Vesicular glutamate transporter 1 (SLC17A7), Homo sapiens [Q9P2U7]

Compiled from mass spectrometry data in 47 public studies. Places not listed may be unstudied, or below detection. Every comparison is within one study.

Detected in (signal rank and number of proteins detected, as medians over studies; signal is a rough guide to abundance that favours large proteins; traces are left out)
- temporal cortex — no. 140 of 4800 (2 studies)
- CA1 region of hippocampus — no. 180 of 5300 (1 study)
- perirhinal cortex — no. 190 of 4900 (1 study)
- cerebral cortex — no. 240 of 5500 (5 studies, 180 to 520)
- entorhinal cortex — no. 240 of 4800 (1 study)
- hippocampus — no. 240 of 4100 (4 studies, 180 to 1600)
- meninges — no. 250 of 2400 (1 study)
- prefrontal cortex — no. 360 of 5000 (2 studies, 240 to 480)
- temporal lobe — no. 430 of 3800 (1 study)
- premotor cortex — no. 430 of 3700 (1 study)
- cerebellum — no. 530 of 3700 (5 studies, 320 to 1100)
- frontal cortex — no. 570 of 3500 (6 studies, 130 to 760)
- brain — no. 660 of 4700 (5 studies, 230 to 1900)
- parietal cortex — no. 670 of 3700 (1 study)
- amygdala — no. 520 of 1700 (1 study)
- middle temporal gyrus — no. 710 of 3200 (1 study)
- dentate gyrus — no. 880 of 4900 (1 study)
- olfactory bulb — no. 760 of 3300 (1 study)
- hippocampal graft (Homo sapiens with Mus musculus) — no. 1200 of 7600 (1 study)
- occipital cortex — no. 860 of 3800 (1 study)
- motor cortex — no. 800 of 3000 (1 study)
- cerebellar cortex — no. 570 of 1500 (1 study)
- sensorimotor cortex — no. 850 of 3200 (1 study)
- dorsolateral prefrontal cortex — no. 820 of 2800 (1 study)
- white matter — no. 610 of 1400 (3 studies, 480 to 700)
- substantia nigra — no. 2200 of 5000 (2 studies, 1300 to 3100)
- cortical organoids — no. 2600 of 6100 (1 study)
- high-grade glioma — no. 2300 of 4600 (1 study)

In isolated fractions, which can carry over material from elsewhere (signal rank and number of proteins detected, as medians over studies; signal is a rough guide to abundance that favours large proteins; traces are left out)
- prefrontal cortex, small extracellular vesicles — no. 35 of 510 (1 study)
- prefrontal cortex, large extracellular vesicles — no. 130 of 1100 (1 study)
- middle frontal gyrus, membranes — no. 190 of 1700 (1 study)
- hippocampus, extracellular vesicles — no. 160 of 870 (1 study)
- cerebral cortex, synaptoneurosomes — no. 430 of 5400 (1 study)
- frontal cortex, extracellular matrix — no. 210 of 900 (1 study)
- angular gyrus, sarkosyl-insoluble fraction — no. 710 of 7500 (1 study)
- cerebral cortex, sarkosyl-insoluble fraction — no. 350 of 1800 (1 study)
- white matter, extracellular vesicles — no. 540 of 3500 (1 study)
- cerebral cortex, microvessels — no. 730 of 6100 (1 study)
- hippocampus, RIPA buffer extract — no. 870 of 4200 (1 study)
- angular gyrus, Sarkosyl-soluble fraction — no. 1200 of 4000 (1 study)
- retina, RIPA buffer extract — no. 1400 of 4600 (1 study)

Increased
- 10-week cortical organoids differentiated from human induced pluripotent stem cells vs human induced pluripotent stem cells (UCLiOO017-A-1 line); cortical organoids (IDMA medium) vs undifferentiated iPSCs: quantified only in IDMA organoid (n=3)
- 10-week cortical organoids differentiated from human induced pluripotent stem cells vs human induced pluripotent stem cells (UCLiOO017-A-1 line); cortical organoids (BrainPhys medium) vs undifferentiated iPSCs: quantified only in BrainPhys organoid (n=3)
- H9 human embryonic stem cells differentiating into induced neurons by NGN2 induction; day 1 vs day 0 of neuronal differentiation: 26× (n=2)
- H9 human embryonic stem cells differentiating into induced neurons by NGN2 induction; day 2 vs day 0 of neuronal differentiation: 35× (n=2)
- H9 human embryonic stem cells differentiating into induced neurons by NGN2 induction; day 4 vs day 0 of neuronal differentiation: 18× (n=2)
- H9 human embryonic stem cells differentiating into induced neurons by NGN2 induction; day 6 vs day 0 of neuronal differentiation: 25× (n=2); this study has 3 more such comparisons

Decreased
- brain microvessels isolated from post-mortem human cortex; development group (neonates and infants) vs children and adults: 3.2× (n=10)

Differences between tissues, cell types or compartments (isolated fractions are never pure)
- cortical brain tissue of healthy adult humans; isolated cerebral vessels vs bulk cortical tissue: 6.5× lower (n=4)
- Homo sapiens prefrontal cortex; large EVs vs small EVs, both from non-demented controls: 5.5× lower (n=3, technical repeats)
- laser-microdissected formalin-fixed post-mortem human brain tissue; white matter vs cortex in control brain: 94× lower (n=3)